== Doublesex- and mab-3-related transcription factor A2 (DMRTA2) in Homo sapiens ==

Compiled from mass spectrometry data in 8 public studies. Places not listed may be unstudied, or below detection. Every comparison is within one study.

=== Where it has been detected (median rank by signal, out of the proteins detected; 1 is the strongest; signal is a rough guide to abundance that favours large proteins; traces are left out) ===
• neural progenitor cells [#2100 of 5700 (1 study)]
• telencephalic organoids [#2900 of 5900 (1 study)]
• brain organoids (Homo sapiens with Oropouche virus) [#3000 of 5200 (1 study)]
• 1321N1 cells [#5900 of 11000 (1 study)]
• HAP1 cells [#5500 of 8000 (2 studies, 5100 to 5900)]

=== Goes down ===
• prototypic OROV BeAn infection vs mock — brain organoids derived from human induced pluripotent stem cells — 2.4× (n=3)
• acidic pH 6.4 vs pH 7.4, both in hypoxia — human SW1222 colorectal cancer cells — 2.1× (n=3)
• day 60 vs day 40 — intact dorsal forebrain-enriched telencephalic organoids grown from human H9 embryonic stem cells — 2.3× (n=3)
• day 90 vs day 60 — intact dorsal forebrain-enriched telencephalic organoids grown from human H9 embryonic stem cells — 2.1× (n=3)
• 20 nm ammonium gold nanoparticles (15 µg/mL, 24 h) vs untreated — undifferentiated human THP-1 monocytic cells — 1.9× (n=3)

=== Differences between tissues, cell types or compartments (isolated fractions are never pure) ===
• hSYN1::dTomato+ neurons vs SOX2::EGFP+ progenitors at day 40 — Homo sapiens — 4× lower (n=3)
• hSYN1::dTomato+ neurons vs SOX2::EGFP+ progenitors at day 60 — Homo sapiens — 2.8× lower (n=3)

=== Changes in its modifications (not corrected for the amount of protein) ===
• S208 phosphorylation (Q96SC8): 4 days vs 0 min of differentiation — human pluripotent stem cells differentiating into cerebral organoids — 3.4× higher (n=4)
• S208 phosphorylation (Q96SC8): 8 days vs 0 min of differentiation — human pluripotent stem cells differentiating into cerebral organoids — 10× higher (n=4)